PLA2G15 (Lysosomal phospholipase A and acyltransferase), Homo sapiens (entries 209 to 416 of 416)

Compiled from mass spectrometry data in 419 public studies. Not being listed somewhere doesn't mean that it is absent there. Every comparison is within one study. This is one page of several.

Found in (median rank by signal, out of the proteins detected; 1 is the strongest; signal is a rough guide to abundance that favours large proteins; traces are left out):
- Huh7 cells (Homo sapiens with MERS coronavirus) [no. 4600 of 6900 (1 study)]
- Ishikawa cells [no. 4600 of 6800 (1 study)]
- GP2d cells [no. 4600 of 6700 (1 study)]
- lung [no. 5500 of 9800 (2 studies, 5300 to 5700)]
- cancer cell lines [no. 4600 of 6600 (1 study)]
- Huh7 cells (Homo sapiens with Severe acute respiratory syndrome coronavirus 2) [no. 4900 of 7600 (1 study)]
- SH-SY5Y cells [no. 5300 of 8900 (6 studies, 850 to 6500)]
- KM12SM cells [no. 4600 of 6700 (1 study)]
- gastric cancer cell lines [no. 4900 of 7500 (1 study)]
- head and neck squamous cell carcinoma tumor [no. 5400 of 9200 (1 study)]
- KM12C cells [no. 4700 of 6800 (1 study)]
- NCI-H660 cells [no. 5500 of 9500 (1 study)]
- A549 cells (Homo sapiens with Influenza A virus) [no. 5300 of 8600 (1 study)]
- osteosarcoma cells [no. 4800 of 7100 (1 study)]
- SK-MEL-147 cells [no. 5200 of 8000 (1 study)]
- 293T cells [no. 5000 of 7600 (1 study)]
- ovarian tumor [no. 5300 of 8100 (2 studies, 5100 to 5500)]
- iPSC-derived retinal pigment epithelium [no. 5100 of 7600 (1 study)]
- T-REx-293 cells [no. 5500 of 8900 (1 study)]
- SU.86.86 cells [no. 5200 of 7900 (1 study)]
- PC-3 cells [no. 5600 of 9000 (1 study)]
- SK-MEL-28 cells [no. 6200 of 11000 (1 study)]
- BLM cells [no. 5200 of 7700 (1 study)]
- 293T cells (Homo sapiens with Severe acute respiratory syndrome coronavirus 2) [no. 5200 of 7600 (1 study)]
- embryoid bodies [no. 5800 of 9500 (1 study)]
- pancreatic tumor [no. 5400 of 8200 (2 studies, 4700 to 6100)]
- NCI-H2030 cells [no. 5400 of 7900 (1 study)]
- MDA-MB-468 cells [no. 5500 of 8200 (2 studies, 3600 to 7400)]
- A549 cells [no. 5600 of 8600 (2 studies, 5200 to 6100)]
- NCI-H1975 cells [no. 5500 of 7900 (1 study)]
- LS180 cells [no. 6500 of 11000 (1 study)]
- mammary xenograft tumor (Homo sapiens with Mus musculus) [no. 5700 of 8100 (1 study)]
- NALM-6 cells [no. 5700 of 8100 (1 study)]
- NCI-H929 cells [no. 5900 of 8500 (1 study)]
- 1321N1 cells [no. 6800 of 11000 (1 study)]
- HCT116 cells [no. 6900 of 11000 (1 study)]

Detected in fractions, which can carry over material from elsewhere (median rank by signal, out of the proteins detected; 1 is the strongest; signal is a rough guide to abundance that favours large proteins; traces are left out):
- urine, extracellular vesicles [no. 250 of 2700 (3 studies, 150 to 280)]
- PANC-1 cells, culture medium [no. 180 of 1200 (1 study)]
- HEK293T cells, lysosomes [no. 280 of 2700 (1 study)]
- Caco-2 cells, culture medium [no. 380 of 2200 (1 study)]
- K562 cells, lysosomes [no. 490 of 3700 (1 study)]
- IMR-90 cells, lysosomes [no. 290 of 1300 (1 study)]
- MIA PaCa-2 cells, culture medium [no. 360 of 1900 (2 studies, 70 to 650)]
- A549 cells, late endosomes (Homo sapiens with Influenza A virus) [no. 720 of 7200 (1 study)]
- blood plasma, depleted of abundant proteins [no. 470 of 2600 (2 studies, 270 to 670)]
- myotubes, culture medium [no. 560 of 2500 (1 study)]
- LS1034 cells, culture medium [no. 870 of 5700 (1 study)]
- RKO cells, culture medium [no. 560 of 2200 (1 study)]
- engineered vascular tissue, soluble extract [no. 1100 of 8100 (1 study)]
- MDA-MB-231 cells, culture medium [no. 720 of 2800 (2 studies, 630 to 820)]
- colorectal cancer organoids, culture medium [no. 840 of 3700 (1 study)]
- SW480 cells, culture medium [no. 1100 of 5100 (1 study)]
- HUVEC, culture medium [no. 880 of 3100 (1 study)]

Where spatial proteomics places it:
- lysosome [U2OS cells, Flp-In 293 cells, MRC-5 cells, fibroblasts, HFFF2 cells, liver, HEK293 cells, SGBS adipocytes, SGBS preadipocytes, iNeurons, A549 cells]

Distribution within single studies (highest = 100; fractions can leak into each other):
- biliary tract cancer cell lines 100, pleura cancer cell lines 65, soft tissue cancer cell lines 63, central nervous system cancer cell lines 56, down to prostate cancer cell lines 25
- T47D cells 100, HCC1419 cells 68, CAL-51 cells 64, MCF7 cells 60, down to HCC1143 cells 42
- SUM185PE cells 100, MDA-MB-453 cells 81, HCC1599 cells 67, HCC1937 cells 66, down to HCC2157 cells 54
- hepatic stellate cells 100, Kupffer cells 64, liver sinusoidal endothelial cells 32, hepatocytes 19
- foreskin fibroblasts 100, embryoid bodies 64, embryonic stem cells 52
- foreskin fibroblasts 100, embryoid bodies 83, embryonic stem cells 56
- SK-MEL-3 cells 100, RPMI-7951 cells 85, SK-MEL-1 cells 75, SH-4 cells 42, down to A375 cells 22
- Kasumi-10 cells 100, COG-LL-355h cells 91, CCRF-HSB-2 cells 74, LC4-1 cells 69, down to HPB-ALL cells 24
- KYSE-270 cells 100, TT cells 84, SU.86.86 cells 38
- RPE1 cells 100, U2OS cells 48, HEK293T cells 31, HCT116 cells 19
- HepG2 cells 100, PLC/PRF/5 cells 67, PH5CH hepatocytes 67, Huh7 cells 58, down to HuH-1 cells 14
- HepG2 cells 100, PH5CH-LTm cells 76, PH5CM-LTb1 cells 74, PLC/PRF/5 cells 67, down to HuH-1 cells 14

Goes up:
- 6 Gy irradiation (48 h) vs untreated, in PBRM1 knockout cells, in human 1BR3-hTERT immortalized fibroblasts: 1.8× (n=2)
- doxycycline-induced EWSR1-FLI1 knockdown vs untreated, in human A673 Ewing sarcoma cells with doxycycline-inducible EWSR1-FLI1 shRNA: 1.5× (n=3)
- adrenocortical tumour vs normal adrenal tissue, in adrenal gland tissue from children: 1.6× (n=32)
- microsatellite stable colorectal cancer vs healthy colon, in newly synthesized secreted proteins in culture medium of patient-derived colon organoids: 56× (n=3)
- cortical organoids (BrainPhys medium) vs undifferentiated iPSCs, in 10-week cortical organoids differentiated from human induced pluripotent stem cells vs human induced pluripotent stem cells (UCLiOO017-A-1 line): 2.6× (n=3)
- FBL knockdown vs scrambled control, 96 h, in cultured human cells: 1.5× (n=3)
- embryoid body differentiation vs undifferentiated stem cells, in embryoid bodies differentiated from human HS980 embryonic stem cells vs human HS980 embryonic stem cells: 1.4× (n=3)
- invasive carcinoma vs FOXJ1-negative epithelium, in laser-microdissected epithelial cells from human fallopian tube lesions and high-grade serous carcinoma: 1.6× (n=6)
- YRDC knockdown vs control knockdown, both in high threonine medium, in human GSC456 glioblastoma stem cells: 1.5× (n=4)
- gefitinib-resistant HCC827/GR vs parental HCC827, in human HCC827 lung adenocarcinoma cells: 3.6× (n=3)
- KRAS G13D vs wild-type KRAS expression, in human HEK293 Flp-In T-REx cells with tetracycline-induced KRAS-APEX2 fusion: 1.5× (n=3)
- chronic heat stress 39 °C for 1 day vs 37 °C, wild type, in human HEK293T cells: 2× (n=3)
- chronic heat stress 39 °C for 4 days vs 37 °C, wild type, in human HEK293T cells: 2.4× (n=3)
- chronic heat stress 39 °C for 4 days vs 37 °C, Hsp90α knockout, in human HEK293T cells: 2.3× (n=3)
- chronic heat stress 39 °C for 4 days vs 37 °C, Hsp90β knockout, in human HEK293T cells: 1.9× (n=3)
- replicative senescence vs proliferative, in human IMR90 lung fibroblasts: 1.5× (n=4)
- induced hepatocytes vs iPSCs, both control, in induced hepatocytes differentiated from human iPSCs in culture vs human induced pluripotent stem cells: 1.8× (n=5)
- Ngn2-induced neurons (18 days) vs hiPSCs, in human hiPSC-derived Ngn2-induced neurons vs human hiPSCs: 4.9× (n=2)
- day 6 vs day 0 of neuronal differentiation, in H9 human embryonic stem cells differentiating into induced neurons by NGN2 induction: 1.4× (n=2)
- day 8 vs day 0 of neuronal differentiation, in H9 human embryonic stem cells differentiating into induced neurons by NGN2 induction: 1.4× (n=2)
- day 10 vs day 0 of neuronal differentiation, in H9 human embryonic stem cells differentiating into induced neurons by NGN2 induction: 1.6× (n=2)
- day 12 vs day 0 of neuronal differentiation, in H9 human embryonic stem cells differentiating into induced neurons by NGN2 induction: 1.5× (n=2)
- 9 days of differentiation vs undifferentiated iPSCs, in human iPSC-derived NGN2-induced glial-free excitatory neurons (igNeurons) differentiated from iPSCs: 2.6× (n=3)
- day 40 neurons vs undifferentiated iPSCs, in human iPSC-derived NGN2-induced glial-free excitatory neurons (igNeurons) differentiated from iPSCs: 4.1× (n=3)
- day 7 of neuronal induction vs undifferentiated iPSCs, in human iPSC-derived cells carrying doxycycline-inducible NGN2, cultured feeder-free: 3.1× (n=3)
- day 14 of neuronal induction vs undifferentiated iPSCs, in human iPSC-derived cells carrying doxycycline-inducible NGN2, cultured feeder-free: 4.4× (n=3)
- day 60 vs day 5 of maturation, wild type, in human iPSC-derived cardiomyocytes: 4.7× (n=3)
- day 60 vs day 5 of maturation, cTnC D65A mutant, in human iPSC-derived cardiomyocytes: quantified only in D65A day 60 flat (n=3)
- iPSC-derived endothelial cells (day 21) vs undifferentiated iPSCs, in human iPSC-derived endothelial cells vs human induced pluripotent stem cells: 2.9× (n=3)
- day 17 of differentiation vs day 0, in human induced pluripotent stem cells differentiated into keratinocytes in culture: 2.6× (n=5)
- day 10 of neuronal differentiation vs undifferentiated iPSCs, in human KOLF2.1J iPSCs differentiated into neurons in culture: 2.6× (n=5)
- day 14 of neuronal differentiation vs undifferentiated iPSCs, in human KOLF2.1J iPSCs differentiated into neurons in culture: 3.5× (n=5)
- day 21 of neuronal differentiation vs undifferentiated iPSCs, in human KOLF2.1J iPSCs differentiated into neurons in culture: 4.2× (n=5)
- day 28 of neuronal differentiation vs undifferentiated iPSCs, in human KOLF2.1J iPSCs differentiated into neurons in culture: 3.7× (n=5)
- day 7 of differentiation vs day 0 iPSCs, in human Ff-I01 iPSCs differentiated into hepatocyte-like cells in 2D culture: 1.4× (n=3)
- day 9 of differentiation vs day 0 iPSCs, in human Ff-I01 iPSCs differentiated into hepatocyte-like cells in 2D culture: 2.1× (n=3)
- day 11 of differentiation vs day 0 iPSCs, in human Ff-I01 iPSCs differentiated into hepatocyte-like cells in 2D culture: 2.2× (n=3)
- day 13 of differentiation vs day 0 iPSCs, in human Ff-I01 iPSCs differentiated into hepatocyte-like cells in 2D culture: 2.1× (n=3); this study has 2 more such comparisons
- differentiation day 3 (72 h) vs proliferating myoblasts (day -1), in immortalized human KM155C25 skeletal muscle satellite cells: 1.3× (n=3)
- differentiation day 4 (96 h) vs proliferating myoblasts (day -1), in immortalized human KM155C25 skeletal muscle satellite cells: 2× (n=3)
- severe alcohol-related hepatitis vs healthy liver, in RIPA-soluble protein fraction of human liver tissue: quantified only in Alcoholic hepatitis (n=11)
- severe alcohol-related hepatitis vs alcohol-related cirrhosis, in RIPA-soluble protein fraction of human liver tissue: quantified only in Alcoholic hepatitis (n=12)
- LNCaP prostate cancer cells vs benign RWPE-1 cells, both in MEM, in human LNCaP prostate cancer cells vs human RWPE-1 benign prostate epithelial cells: 1.6× (n=3)
- 10 nM R1881 vs ethanol vehicle, in human LNCaP cells grown in charcoal-stripped serum medium: 2.2× (n=3)
- CL1-5 cell line vs CL1-0 cell line, in membrane proteins from human lung adenocarcinoma cell lines: quantified only in CL1-5 (n=3)
- co-culture with neural progenitor cells vs spheroids alone, in human MCF-7 breast cancer cells FACS-sorted from 3D spheroids: 2.5× (n=4)
- tamoxifen-resistant (TAMR) vs parental, both serum-starved and unstimulated, in human MCF7 breast cancer cells: 1.7× (n=3)
- cisplatin-resistant vs cisplatin-sensitive, in human MDA-MB-231 triple-negative breast cancer cells: 1.6× (n=3)
- palbociclib (7 days) vs DMSO, in serum-containing medium, in human MDA-MB-231 breast cancer cells: 1.7× (n=2)
- palbociclib (7 days) vs DMSO, serum-free medium for the last 24 h, in human MDA-MB-231 breast cancer cells: 1.9× (n=3)
- PMA (96 h) vs untreated, in human MO3.13 oligodendroglial cell line: 2.1× (n=3)
- PMA vs untreated, in human MO3.13 oligodendroglial cell line: 2.3× (n=3)
- 100 nM crenolanib vs DMSO control, in human MOLM-14 acute myeloid leukemia cells: 1.5× (n=3)
- crenolanib plus HPI-1 combination vs DMSO control, in human MOLM-14 acute myeloid leukemia cells: 1.4× (n=3)
- 500 nM brequinar (7 days) vs DMSO, in human PaTu-8902 pancreatic cancer cells: 1.4× (n=3)
- 5 uM brequinar (7 days) vs DMSO, in human PaTu-8902 pancreatic cancer cells: 1.3× (n=3)
- IL-1β priming vs unprimed, in conditioned medium of placenta-derived mesenchymal stromal cells from human donors: 1.6× (n=3)
- doxycycline-induced EWSR1-FLI1 knockdown vs untreated, in human RD-ES Ewing sarcoma cells with doxycycline-inducible EWSR1-FLI1 shRNA: 2× (n=3)
- day 3 vs day 0 of neuronal induction, 2D culture, in human ReNcell neural stem cells differentiated into neurons: 1.7× (n=2)
- day 8 vs day 0 of neuronal induction, 2D culture, in human ReNcell neural stem cells differentiated into neurons: 1.6× (n=2)
- day 18 vs day 0 of neuronal induction, 2D culture, in human ReNcell neural stem cells differentiated into neurons: 2.6× (n=2)
- day 3 vs day 0 of neuronal induction, 3D culture, in human ReNcell neural stem cells differentiated into neurons: 1.5× (n=2)
- differentiated vs undifferentiated, wild type, in human SH-SY5Y neuroblastoma cells: 3.4× (n=3)
- heterozygous USP7 knockout vs wild type, undifferentiated, in human SH-SY5Y neuroblastoma cells: 1.8× (n=3)
- FT671 vs DMSO, undifferentiated, in human SH-SY5Y neuroblastoma cells: 3.5× (n=3)
- retinoic acid in 10% FBS for 6 days vs undifferentiated, in human SH-SY5Y neuroblastoma cells: 3.2× (n=3)
- retinoic acid then retinoic acid plus TPA in 10% FBS for 6 days vs undifferentiated, in human SH-SY5Y neuroblastoma cells: 3.5× (n=3)
- retinoic acid in 3% FBS for 6 days vs undifferentiated, in human SH-SY5Y neuroblastoma cells: 3.1× (n=3)
- retinoic acid then retinoic acid plus TPA in 3% FBS for 6 days vs undifferentiated, in human SH-SY5Y neuroblastoma cells: 3× (n=3)
- differentiation for 10 days vs undifferentiated, wild type, in human SH-SY5Y neuroblastoma cells: 1.9× (n=3)
- PMA-differentiated M0 macrophages vs undifferentiated THP-1 monocytes, in PMA-differentiated human THP-1 macrophages vs human THP-1 cells: 4.2× (n=3)
- 2% DMSO vs N2B27 medium without DMSO, in human naive pluripotent stem cells differentiated in 2D culture toward trophectoderm: 1.5×
- prostratin vs untreated, in human U1 promonocytic cells latently infected with HIV-1: 1.6× (n=3)
- prostratin vs untreated, in human U937 promonocytic cells: 1.3× (n=3)
- Crohn's disease vs healthy controls, in urine of human adults: 1.9× (n=50)
- recipients 4 weeks after transplantation vs donors before transplantation, in urine of people in living kidney transplantation: 2.2× (n=23)
- recipients 1 year after transplantation vs donors before transplantation, in urine of people in living kidney transplantation: 4.4× (n=4)
- TA shRNA knockdown vs wild type (10 days), in human WaGa Merkel cell carcinoma cells: 1.7× (n=3)
- GRASP55 knockout vs wild type, in secreted proteins in culture medium of human WI-26 fibroblasts: 2.9× (n=4)
- aging vs control, in human WI-38 fibroblast cells: 2.1×

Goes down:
- CR-1-31-B (10 nM, 36 h) vs DMSO, in human A375 melanoma cells: 1.5× (n=4)
- nsp15 H235A EndoU mutant vs wild-type SARS-CoV-2 (72 h), in human stem cell-derived lung alveolar type II epithelial cells: 1.5× (n=3)
- nsp15 K290A EndoU mutant vs wild-type SARS-CoV-2 (72 h), in human stem cell-derived lung alveolar type II epithelial cells: 2× (n=3)
- prototypic OROV BeAn infection vs mock, in brain organoids derived from human induced pluripotent stem cells: 2× (n=3)
- 3D culture vs 2D culture, in human C3A hepatocellular carcinoma cells: 2.3× (n=3)
- TNFa-mix vs untreated, in human Caco-2 cells: 1.6× (n=6)
- SARS-CoV-2 infection (24 h) vs mock, in human Calu-3 cells: 1.3× (n=3)
- conversion into adipocyte-like cells vs non-converted fibroblasts, in normal human dermal fibroblasts cultured in vitro: 1.6× (n=6)
- HSV-1 infection 36 h vs 0 h, in human gingival fibroblasts cultured in vitro: 1.6× (n=3)
- miR-34a vs negative control siRNA, in human HEK293T cells: 1.3× (n=5)
- LYSET knockout vs wild type, in lysosomes purified from human HEK293T cells: 12× (n=3)
- HNF4A DNA-binding domain deletion vs wild type, at day 16, in immature hepatocytes (day 16 of differentiation) derived from human embryonic stem cells: 1.6× (n=4)
- MVA infection (8 h) vs mock-infected, in human HFFF-TERT telomerase-immortalised foreskin fibroblasts: 1.3× (n=2)
- MVA infection (12 h) vs mock-infected, in human HFFF-TERT telomerase-immortalised foreskin fibroblasts: 1.6× (n=2)
- MVA infection (18 h) vs mock-infected, in human HFFF-TERT telomerase-immortalised foreskin fibroblasts: 1.5× (n=2)
- MVA infection with cytosine arabinoside (18 h) vs mock-infected, in human HFFF-TERT telomerase-immortalised foreskin fibroblasts: 1.4× (n=2)
- iPSC 201B7 vs parental dermal fibroblasts, in human induced pluripotent stem cells 201B7 vs human dermal fibroblasts HDF1388 in culture: 2.6× (n=3)
- passage 0 vs day 17 of differentiation, in human induced pluripotent stem cells differentiated into keratinocytes in culture: 1.8× (n=5)
- IFNγ plus LPS (48 h) vs untreated, in macrophages differentiated from human induced pluripotent stem cells: 1.8× (n=3)
- IFNγ plus LPS vs IL-4 (48 h), in macrophages differentiated from human induced pluripotent stem cells: 1.6× (n=3)
- HSV-1 (MOI 1, 5 days) vs mock infection, in human iPSC-derived (KOLF2.1J) neurons differentiated for 21 days: 1.6× (n=3)
- chronic BRAF-inhibitor resistant vs parental, both DMSO-treated, in human K029A melanoma cells: 1.3× (n=3)
- ATP6V1E1 knockdown vs non-targeting control, in lysosomes isolated by Lyso-IP from human K562 CRISPRi cells (total lysosomal extract): 3.7× (n=3)
- stimulation (anti-CD3/CD28, IL-12, IL-18, 18 h) vs IL-2 only, in IL-2 expanded human MAIT cells isolated from blood and cultured: 1.9× (n=4)
- long-term estrogen deprivation vs parental regular medium, in human MCF7 breast cancer cells: 1.5× (n=3)
- TR-57 (150 nM, 48 h) vs DMSO vehicle, in human MDA-MB-231 triple-negative breast cancer cells: 2.4× (n=11)
- MMP15 siRNA vs control siRNA, in conditioned medium of human MIA PaCa-2 cells: 1.6× (n=3)
- M1 polarization (LPS + IFN-gamma) vs M2 polarization (IL-4 + IL-13), in in vitro polarized macrophages derived from blood monocytes of healthy donors: 8.6× (n=3)
- β-boswellic acid (50 µM, 48 h) vs untreated, in human PC-3 prostate cancer cells: 2.2× (n=3)
- enlarged cells vs contact-inhibited cells, both in palbociclib for 6 days, in human RPE1 cells arrested in G1 with palbociclib: 1.6× (n=3)
- rosiglitazone vs DMSO (8 days), in in vitro differentiated human SGBS adipocytes: 1.5× (n=3)
- EZH2 inhibitor vs DMSO, in human SU-DHL-6 diffuse large B cell lymphoma cells: 1.6× (n=4)
- MVA infection (12 h) vs mock-infected (12 h), in PMA-differentiated human THP-1 macrophages: 1.6× (n=2)
- MVA infection with cytosine arabinoside (12 h) vs mock-infected (12 h), in PMA-differentiated human THP-1 macrophages: 1.7× (n=2)
- heat-inactivated MVA (12 h) vs mock-infected (12 h), in PMA-differentiated human THP-1 macrophages: 1.4× (n=2)
- CPSF6 knockdown vs non-silencing control, both at 37 °C, in human U-2 OS osteosarcoma cells: 2.1× (n=4)
- CPSF6 knockdown vs non-silencing control, both at 39 °C, in human U-2 OS osteosarcoma cells: 2.5× (n=4)
- 32 °C vs 37 °C in CPSF6 knockdown cells, in human U-2 OS osteosarcoma cells: quantified only in CPSF6 KD 37 °C (n=4)
- CKD stage 5 vs healthy controls, in urine of adult people: 4.7× (n=6)
- CKD stage 5 vs CKD stage 1, in urine of adult people: 3.1× (n=9)

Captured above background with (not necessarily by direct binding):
- TMEM192-3xHA vs TMEM192-2xFLAG IP, in parental cells, in lysosome immunoprecipitations from human 293T cells expressing tagged TMEM192: quantified only in PAR HA LysoIP (n=4)
- TMEM192-3xHA vs TMEM192-2xFLAG IP, in TECPR2 mutant cells, in lysosome immunoprecipitations from human 293T cells expressing tagged TMEM192: quantified only in MUT HA LysoIP (n=4)
- N3pSof probe (100 µM) vs DMSO, in probe-labelled protein enrichments from human HEK293T cells: quantified only in N3pSof 100 µM (n=4)
- N3pSof probe (200 µM) vs DMSO, in probe-labelled protein enrichments from human HEK293T cells: quantified only in N3pSof 200 µM (n=4)
- proN6pA probe (100 µM) vs DMSO, in probe-labelled protein enrichments from human HEK293T cells: quantified only in proN6pA 100 µM (n=4)
- 3D spheres enriched for cancer stem cells vs adherent 2D culture, in primary high-grade serous ovarian cancer cells derived from patient ascites and cultured ex vivo: 3.1× (n=10)

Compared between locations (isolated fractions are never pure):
- late vs early endosomes, infected without amphotericin B, in Homo sapiens A549 cells: 5.4× higher (n=3)
- blood outgrowth endothelial cells vs umbilical vein endothelial cells, both untreated, in Homo sapiens: 1.9× higher (n=3)
- nucleus vs cytosol, resting cells, in Homo sapiens CD4+ T cells: 2.8× lower (n=3)
- membrane/organelle fraction vs cytosol, resting cells, in Homo sapiens CD4+ T cells: 1.4× lower (n=3)
- supermeres vs extracellular vesicle pellet, 2D culture, in conditioned medium of human DiFi colorectal cancer cells: quantified only in Supermere 2D (n=3)
- supermeres vs extracellular vesicle pellet, 3D culture, in conditioned medium of human DiFi colorectal cancer cells: quantified only in Supermere 3D (n=3)
- foreskin fibroblasts vs H9 embryonic stem cells, in Homo sapiens: 1.7× higher (n=3)
- foreskin fibroblasts vs HS980 embryonic stem cells, in Homo sapiens: 1.8× higher (n=3)
- hepatic stellate cells vs hepatocytes, in Homo sapiens: 5.3× higher (n=3)
- HLE cells vs PH5CH hepatocytes, in Homo sapiens: 2.3× lower (n=3)
- HUVECs vs iPSCs, in Homo sapiens: 2.4× higher (n=3)
- neurites vs somata, wild-type ZNF804A, in Homo sapiens iPSC-derived cortical neurons: 1.8× lower (n=5)
- left atrium vs left ventricle, in human heart tissue biopsies from patients undergoing mitral valve surgery: 3× lower (n=3)
- nucleus vs whole cell input, in human neural stem cells: 2× lower (n=4)
- nucleus vs cytosol, in human neural stem cells: 1.9× lower (n=4)
- fibroblast-like synoviocytes vs mesenchymal stromal cells, in Homo sapiens: 2.1× higher (n=5)